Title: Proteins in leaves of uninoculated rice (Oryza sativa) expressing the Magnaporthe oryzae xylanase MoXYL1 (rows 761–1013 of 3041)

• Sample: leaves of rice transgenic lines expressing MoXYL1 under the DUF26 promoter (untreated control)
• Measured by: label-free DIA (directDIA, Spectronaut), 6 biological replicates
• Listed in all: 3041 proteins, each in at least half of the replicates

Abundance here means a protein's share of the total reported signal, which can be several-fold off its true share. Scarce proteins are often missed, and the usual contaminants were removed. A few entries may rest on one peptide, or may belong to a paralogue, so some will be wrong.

LOC_Os11g07910 (Transmembrane 9 superfamily member): 170 ppm; LOC_Os12g10740 (non-specific serine/threonine protein kinase): 170 ppm; RPL7A-1/RPL7A-2 (Large ribosomal subunit protein eL8z): 170 ppm; LOC_Os11g04490 (Saccharopine dehydrogenase family protein, expressed): 170 ppm; Os06g0508700 (Probable methionine--tRNA ligase): 170 ppm; LOC_Os12g38750 (Purple acid phosphatase): 170 ppm; LOC_Os03g37640 (Protein DETOXIFICATION): 170 ppm; LOC_Os12g05650 (ACT domain-containing protein ACR): 170 ppm; LOC_Os11g18570 (Cytochrome P450 family protein, expressed): 170 ppm; LOC_Os03g32170 (Os03g0436400 protein): 170 ppm; LOC_Os03g38230 (Membrane-associated zinc metalloprotease family protein, expressed): 170 ppm; Os07g0657900 (Thioredoxin reductase NTRC): 170 ppm; LOC_Os11g29200 (Protein transport protein Sec24-like CEF, putative, expressed): 170 ppm; LOC_Os10g35950 (Benzoyl-CoA:benzyl alcohol/phenylethanol benzoyltransferase, putative, expressed): 170 ppm; Os03g0405900 (Probable nucleoredoxin 1-2): 170 ppm; MPK6 (Mitogen-activated protein kinase 6): 170 ppm; LOC_Os03g62620 (Os03g0843300 protein): 170 ppm; LOC_Os10g22380 (glutamate--tRNA ligase): 170 ppm; LOC_Os03g57100 (Os03g0784400 protein): 170 ppm; GF14F (14-3-3-like protein GF14-F): 170 ppm; LOC_Os03g16690 (Os03g0274000 protein): 170 ppm; LOC_Os03g10060 (Small ribosomal subunit protein uS10c): 170 ppm; Os02g0139700 (Cycloartenol synthase): 170 ppm.
LOC_Os11g07830 (Dirigent protein): 160 ppm; LOC_Os03g11570 (Os03g0214600 protein): 160 ppm; LOC_Os03g19240 (4-coumarate--CoA ligase): 160 ppm; LOC_Os12g39420 (Os12g0583900 protein): 160 ppm; HXK3 (Hexokinase-3): 160 ppm; LOC_Os03g21540 (non-specific serine/threonine protein kinase): 160 ppm; TPR2 (Protein TOPLESS-RELATED PROTEIN 2): 160 ppm; Os01g0913000 (Thioredoxin F, chloroplastic): 160 ppm; GRXS11 (Monothiol glutaredoxin-S11): 160 ppm; HGO (Homogentisate 1,2-dioxygenase): 160 ppm; BGLU12 (Beta-glucosidase 12): 160 ppm; SDH5 (Succinate dehydrogenase subunit 5, mitochondrial): 160 ppm; LOC_Os03g40670 (glycerophosphodiester phosphodiesterase): 160 ppm; LOC_Os03g37270 (Os03g0569900 protein): 160 ppm; FTSH7 (ATP-dependent zinc metalloprotease FTSH 7, chloroplastic): 160 ppm; LOC_Os10g37110 (Os10g0515200 protein): 160 ppm; LOC_Os03g21460 (hydroxyacylglutathione hydrolase): 160 ppm; STT3B (Dolichyl-diphosphooligosaccharide--protein glycosyltransferase subunit STT3B): 160 ppm; BGLU22 (Beta-glucosidase 22): 160 ppm; LOC_Os12g36810 (Glycoside hydrolase family 28 protein, putative, expressed): 160 ppm; LOC_Os01g53910.1 (Dehydrogenase): 160 ppm; LOC_Os10g01100 (non-specific serine/threonine protein kinase): 160 ppm; PDIL5-4 (Protein disulfide isomerase-like 5-4): 160 ppm.
LOC_Os03g07420 (Os03g0170300 protein): 160 ppm; Os09g0247700 (Auxin transport protein BIG): 160 ppm; ABCB25 (ABC transporter B family member 25): 160 ppm; HCAR (7-hydroxymethyl chlorophyll a reductase, chloroplastic): 160 ppm; LOC_Os11g13750 (Expressed protein): 160 ppm; LOC_Os12g21890 (Os12g0407500 protein): 160 ppm; LOC_Os11g07470 (Expressed protein): 160 ppm; Os09g0533900 (Endoglucanase 24): 160 ppm; PPDK2 (Pyruvate, phosphate dikinase 2): 160 ppm; Os07g0195400 (Phosphoacetylglucosamine mutase): 160 ppm; Os08g0237200 (Probable mannose-1-phosphate guanylyltransferase 3): 160 ppm; PMM (Phosphomannomutase): 160 ppm; UGLYAH (Probable (S)-ureidoglycine aminohydrolase): 150 ppm; MKK1 (Mitogen-activated protein kinase kinase 1): 150 ppm; LOC_Os03g41510 (Oxidoreductase, aldo/keto reductase family protein, expressed): 150 ppm; CARA (Carbamoyl phosphate synthase small chain, chloroplastic): 150 ppm; LOC_Os03g24380 (Glutathione peroxidase): 150 ppm; ISA3 (Isoamylase 3, chloroplastic): 150 ppm; LOC_Os10g40780 (Transcriptional regulator, putative, expressed): 150 ppm; VATP-P1 (V-type proton ATPase 16 kDa proteolipid subunit): 150 ppm; LOC_Os11g01600 (Macrophage migration inhibitory factor family protein, expressed): 150 ppm; ILL7 (IAA-amino acid hydrolase ILR1-like 7): 150 ppm; RBOHB (Respiratory burst oxidase homolog protein B): 150 ppm.
LOC_Os10g32400 (PsbP family protein, expressed): 150 ppm; LOC_Os12g01200 (non-specific serine/threonine protein kinase): 150 ppm; Os05g0150900 (Histidine--tRNA ligase, cytoplasmic): 150 ppm; LOC_Os03g18580 (40S ribosomal protein S7): 150 ppm; LOC_Os11g39670 (serine--tRNA ligase): 150 ppm; LOC_Os12g06810 (Os12g0165000 protein): 150 ppm; LOC_Os11g39650 (Os11g0610700 protein): 150 ppm; Os02g0805200 (Proliferating cell nuclear antigen): 150 ppm; CESA8 (Probable cellulose synthase A catalytic subunit 8 [UDP-forming]): 150 ppm; LOC_Os03g63710 (Os03g0854100 protein): 150 ppm; BSK3 (Probable serine/threonine-protein kinase BSK3): 150 ppm; Os01g0887700 (PHD finger protein ALFIN-LIKE 6): 150 ppm; OST3 (Probable dolichyl-diphosphooligosaccharide--protein glycosyltransferase subunit 3): 150 ppm; VLN3 (Villin-3): 150 ppm; UGT88C3 (Malvidin galactosylase UGT88C3): 150 ppm; RPL12-2 (Large ribosomal subunit protein bL12c): 150 ppm; LOC_Os12g12470 (NADP-dependent oxidoreductase P1, putative, expressed): 150 ppm; LOC_Os10g32870 (Large ribosomal subunit protein uL11m): 150 ppm; MTK2 (Methylthioribose kinase 2): 150 ppm; Os01g0917400 (Zinc finger CCCH domain-containing protein 12): 150 ppm; LOC_Os10g36350 (MSP domain containing protein, expressed): 150 ppm; U2AF65A (Splicing factor U2af large subunit A): 150 ppm; LOC_Os03g25440 (Expressed protein): 150 ppm.
LOC_Os11g34350 (ATP-binding cassette sub-family E member 1, putative, expressed): 150 ppm; LOC_Os12g21870 (Intron maturase, type II family protein, putative, expressed): 150 ppm; UBC5B (Ubiquitin-conjugating enzyme E2 5B): 150 ppm; LOC_Os12g05050 (Os12g0145100 protein): 150 ppm; LOC_Os12g08140 (Os12g0181900 protein): 150 ppm, found in 5 of 6; CHLG (Chlorophyll synthase, chloroplastic): 150 ppm; SERK2 (LRR receptor kinase SERK2): 150 ppm; HSP81-1 (Heat shock protein 81-1): 150 ppm; LOC_Os03g25940 (Cys/Met metabolism PLP-dependent enzyme family protein, expressed): 150 ppm; LOC_Os10g27190 (40S ribosomal protein S17-4, putative, expressed): 150 ppm; LOC_Os10g26400 (Oxidoreductase, putative, expressed): 150 ppm; LOC_Os03g01750 (Protein tyrosine phosphatase, putative, expressed): 150 ppm; CAD3 (Probable cinnamyl alcohol dehydrogenase 3): 150 ppm; LOC_Os03g48920 (Expressed protein): 150 ppm; LOC_Os11g05556 (signal-recognition-particle GTPase): 150 ppm; LOC_Os03g18850 (Os03g0300400 protein): 150 ppm; Os03g0117800 (Protein-ribulosamine 3-kinase, chloroplastic): 150 ppm; HATB (Probable histone acetyltransferase type B catalytic subunit): 150 ppm; LOC_Os12g32986 (Hsp90 protein, expressed): 140 ppm; LOC_Os11g33330 (Xaa-Pro aminopeptidase): 140 ppm; GWD3 (Phosphoglucan, water dikinase, chloroplastic): 140 ppm; Os01g0587000 (Probable V-type proton ATPase subunit d): 140 ppm; PDIL2-3 (Protein disulfide isomerase-like 2-3): 140 ppm.
LOC_Os10g26130 (phenylalanine--tRNA ligase): 140 ppm; LOC_Os11g01890 (Expressed protein): 140 ppm; CESA2 (Probable cellulose synthase A catalytic subunit 2 [UDP-forming]): 140 ppm; LOC_Os11g13880 (Expressed protein): 140 ppm; LOC_Os03g53230 (sulfate adenylyltransferase): 140 ppm; LOC_Os03g07910 (Hydrolase, carbon-nitrogen family protein, expressed): 140 ppm; LOC_Os03g23980 (NAD dependent epimerase/dehydratase family protein, expressed): 140 ppm; LOC_Os03g23920 (Expressed protein): 140 ppm; LOC_Os03g52490 (Expressed protein): 140 ppm; LOC_Os03g51250 (Adenylyl cyclase-associated protein): 140 ppm; SAPK5 (Serine/threonine-protein kinase SAPK5): 140 ppm; Os11g0599500 (DEAD-box ATP-dependent RNA helicase 52C): 140 ppm; LOC_Os10g32710 (Os10g0464100 protein): 140 ppm; LOC_Os03g61990 (Os03g0836200 protein): 140 ppm; LOC_Os03g30790 (SPFH domain protein 2, putative, expressed): 140 ppm; URA6 (UMP-CMP kinase 3): 140 ppm; SPL (Sphingosine-1-phosphate lyase): 140 ppm; LOC_Os03g10190 (serine--tRNA ligase): 140 ppm; LOC_Os03g44420 (Cell division protein ftsZ, putative, expressed): 140 ppm; Os04g0119400 (Pyruvate dehydrogenase E1 component subunit alpha-3, chloroplastic): 140 ppm; RHD3 (Protein ROOT HAIR DEFECTIVE 3): 140 ppm; LOC_Os10g26390 (Oxidoreductase family, NAD-binding Rossmann fold containing protein, expressed): 140 ppm; LOC_Os03g21600 (Expressed protein): 140 ppm.
LOC_Os10g38580 (Glutathione S-transferase): 140 ppm; LOC_Os10g41030 (Agenet domain containing protein, expressed): 140 ppm; GER2 (Germin-like protein 8-3): 140 ppm; LOC_Os03g15120 (Imidazole glycerol phosphate synthase hisHF): 140 ppm; LOC_Os03g46770 (Retrotransposon protein, putative, Ty1-copia subclass, expressed): 140 ppm; NAAT1 (Nicotianamine aminotransferase 1): 140 ppm; LOC_Os03g21720 (Os03g0335300 protein): 140 ppm; Os07g0507000 (Probable protein phosphatase 2C 62): 140 ppm; CINV1 (Cytosolic invertase 1): 140 ppm; KOB1 (Probable voltage-gated potassium channel subunit beta): 140 ppm; LOC_Os10g35070 (Alpha-galactosidase): 140 ppm; LOC_Os03g20860 (Expressed protein): 140 ppm; LOC_Os03g19580 (Expressed protein): 140 ppm; LOC_Os10g33630 (Adaptin ear-binding coat-associated protein 2, putative, expressed): 140 ppm; LOC_Os11g41130 (Os11g0629200 protein): 140 ppm; LOC_Os11g46900 (Protein kinase domain containing protein): 140 ppm; LOC_Os10g34750 (DNA ligase): 140 ppm; LOC_Os03g24580 (ER membrane protein complex subunit 4): 140 ppm; NTF2 (Nuclear transport factor 2): 140 ppm, found in 5 of 6; LTP (Non-specific lipid-transfer protein 1): 140 ppm; NIT4 (Bifunctional nitrilase/nitrile hydratase NIT4): 140 ppm; MST3 (Sugar transport protein MST3): 140 ppm; LOC_Os03g12810 (Maf family protein, putative, expressed): 130 ppm.
NCL1 (Sodium/calcium exchanger NCL1): 130 ppm; LOC_Os03g62250 (E3 ubiquitin-protein ligase RNF170): 130 ppm; UREG (Urease accessory protein G): 130 ppm; LOC_Os11g36440 (prolycopene isomerase): 130 ppm; DHAR2 (Probable glutathione S-transferase DHAR2, chloroplastic): 130 ppm; LOC_Os11g13810 (Non-lysosomal glucosylceramidase): 130 ppm; ACBP6 (Acyl-CoA-binding domain-containing protein 6): 130 ppm; LOC_Os03g60400 (40S ribosomal protein S23, putative, expressed): 130 ppm; LOC_Os11g24610 (60S ribosomal protein L38, putative, expressed): 130 ppm; LOC_Os12g16350 (3-hydroxyisobutyryl-CoA hydrolase): 130 ppm; Os08g0176100 (Phosphopantothenate--cysteine ligase 2): 130 ppm; SODA (Superoxide dismutase [Mn], mitochondrial): 130 ppm; CM-LOX2 (Probable lipoxygenase 8, chloroplastic): 130 ppm; ETFA (Electron transfer flavoprotein subunit alpha, mitochondrial): 130 ppm; LOC_Os12g06890 (Nucleoporin autopeptidase): 130 ppm; APX8 (Probable L-ascorbate peroxidase 8, chloroplastic): 130 ppm; LOC_Os12g07190 (CBS domain-containing protein, putative, expressed): 130 ppm; LOC_Os03g31170 (Inosine-uridine preferring nucleoside hydrolase family protein, expressed): 130 ppm; LOC_Os12g02370 (Chalcone-flavonone isomerase family protein): 130 ppm; LOC_Os10g20630 (Os10g0346600 protein): 130 ppm; LOC_Os03g12560 (Expressed protein): 130 ppm; U2AF65B (Splicing factor U2af large subunit B): 130 ppm; LOC_Os03g32470 (Oxidoreductase, 2OG-Fe oxygenase family protein, expressed): 130 ppm.
RCN11 (Beta-1,2-xylosyltransferase RCN11): 130 ppm; LOC_Os03g58700 (Vacuolar protein sorting-associated protein 35): 130 ppm; LOC_Os03g14890 (Mitochondrial import inner membrane translocase subunit Tim21): 130 ppm; GLB (Nitrogen regulatory protein P-II homolog): 130 ppm; LOC_Os11g34770 (Maf-like protein, expressed): 130 ppm; LOC_Os12g42900 (Transposon protein, putative, CACTA, En/Spm sub-class, expressed): 130 ppm; LOC_Os03g48480 (Os03g0691400 protein): 130 ppm; LOC_Os03g15900 (SH3 domain containing protein, expressed): 130 ppm; WDL1 (GDSL esterase/lipase WDL1): 130 ppm; LOC_Os10g37240 (Expressed protein): 130 ppm; LOC_Os03g44484 (DNA-directed RNA polymerase subunit beta): 130 ppm; LOC_Os10g39150 (Expressed protein): 130 ppm; LOC_Os12g21710 (Expressed protein): 130 ppm; LOC_Os11g16410 (Oxidoreductase, short chain dehydrogenase/reductase family protein, expressed): 130 ppm; LOC_Os11g18730 (Beta-D-xylosidase): 130 ppm; TRS120 (Trafficking protein particle complex II-specific subunit 120 homolog): 130 ppm; VDAC4 (Mitochondrial outer membrane protein porin 4): 130 ppm; LOC_Os11g17610 (ATP-dependent (S)-NAD(P)H-hydrate dehydratase): 130 ppm; Os04g0560400 (Putative alpha-L-fucosidase 1): 130 ppm; RPS3A (Small ribosomal subunit protein eS1): 130 ppm; CPK24 (Calcium-dependent protein kinase 24): 130 ppm; BC1L4 (COBRA-like protein 3): 130 ppm; OEP21 (Outer envelope pore protein 21, chloroplastic): 130 ppm.
VDAC3 (Mitochondrial outer membrane protein porin 3): 130 ppm; LOC_Os03g61630 (Os03g0831800 protein): 130 ppm; CCS (Copper chaperone for superoxide dismutase, chloroplastic): 130 ppm; LOC_Os03g62180 (Receptor-like serine/threonine-protein kinase): 130 ppm; OEP80 (Outer envelope protein 80, chloroplastic): 120 ppm; CDKF-1 (Cyclin-dependent kinase F-1): 120 ppm; LOC_Os03g39640 (CBS domain containing protein, expressed): 120 ppm; ILL5 (IAA-amino acid hydrolase ILR1-like 5): 120 ppm; Os04g0252200 (Probable cleavage and polyadenylation specificity factor subunit 1): 120 ppm; LOC_Os10g34030 (Zinc finger, C3HC4 type family protein, expressed): 120 ppm; Os06g0265000 (Asparagine synthetase [glutamine-hydrolyzing] 2): 120 ppm; LOC_Os10g28320 (Auxin-induced protein PCNT115, putative, expressed): 120 ppm; LOC_Os10g35520 (Epoxide hydrolase, putative, expressed): 120 ppm; GER8 (Germin-like protein 1-3): 120 ppm; ASA2 (Anthranilate synthase alpha subunit 2, chloroplastic): 120 ppm; RPS7 (Small ribosomal subunit protein eS7): 120 ppm; LOC_Os11g43890 (Expressed protein): 120 ppm; LOC_Os12g07780 (Aspartic proteinase Asp1): 120 ppm; SCP26 (Serine carboxypeptidase-like 26): 120 ppm; SFR2 (Beta-glucosidase-like SFR2, chloroplastic): 120 ppm; CAD8B (Probable cinnamyl alcohol dehydrogenase 8B): 120 ppm; 4CLL1 (4-coumarate--CoA ligase-like 1): 120 ppm; Os09g0533100 (Pantothenate kinase 2): 120 ppm.
VTE4 (Probable tocopherol O-methyltransferase, chloroplastic): 120 ppm; MYC2 (Transcription factor MYC2): 120 ppm; CRSH2 (GTP diphosphokinase CRSH2, chloroplastic): 120 ppm; LOC_Os11g14950 (Acetolactate synthase, small subunit, putative): 120 ppm; Os04g0674400 (Anamorsin homolog 1): 120 ppm; SPS5 (Probable sucrose-phosphate synthase 5): 120 ppm; SGT1 (Protein SGT1 homolog): 120 ppm; NMCP1A (Nuclear matrix constituent protein 1a): 120 ppm; LOC_Os03g62750 (ARTEMIS protein, chloroplast, putative, expressed): 120 ppm; LOC_Os11g32320 (Expressed protein): 120 ppm; LOC_Os03g03450 (anthranilate phosphoribosyltransferase): 120 ppm; LOC_Os03g20520 (Serologically defined breast cancer antigen NY-BR-84, putative, expressed): 120 ppm; LOC_Os03g19960 (RNA helicase): 120 ppm; Os09g0553600 (Nicotinate-nucleotide pyrophosphorylase [carboxylating], chloroplastic): 120 ppm; FTSH8 (ATP-dependent zinc metalloprotease FTSH 8, mitochondrial): 120 ppm; Os12g0429200 (Beta-galactosidase 15): 120 ppm; LOC_Os11g33394 (Expressed protein): 120 ppm; LOC_Os11g36340 (Os11g0571900 protein): 120 ppm; Os09g0442300 (Oryzain gamma chain): 120 ppm; USP (UDP-sugar pyrophosphorylase): 120 ppm; Os09g0249900 (Ferredoxin-thioredoxin reductase catalytic chain, chloroplastic): 120 ppm; HCT2 (Hydroxycinnamoyltransferase 2): 120 ppm; Os04g0337500 (Probable aldo-keto reductase 1): 120 ppm.